Uncharacterized protein (PF3D7_1019100) in Plasmodium falciparum

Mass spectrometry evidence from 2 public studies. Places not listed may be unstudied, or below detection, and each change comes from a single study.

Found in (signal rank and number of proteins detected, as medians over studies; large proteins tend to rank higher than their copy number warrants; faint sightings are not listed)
  gametocytes [rank 2700 of 4700 (1 study)]

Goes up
  GID2 knockout vs wild type [Plasmodium falciparum parasites in cultured human red blood cells, whole cell lysate]: 2.3× (n=5)

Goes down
  DPL deletion vs wild type, day 6 [Plasmodium falciparum IGP2 gametocytes in cultured human red blood cells]: 1.9× (n=4)

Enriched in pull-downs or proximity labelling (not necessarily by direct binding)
  SPM3-BirA*-GFP pull-down vs parental control pull-down [streptavidin pull-downs from Plasmodium falciparum 3D7-iGP stage III gametocytes grown in human erythrocytes]: 2.8× (n=3)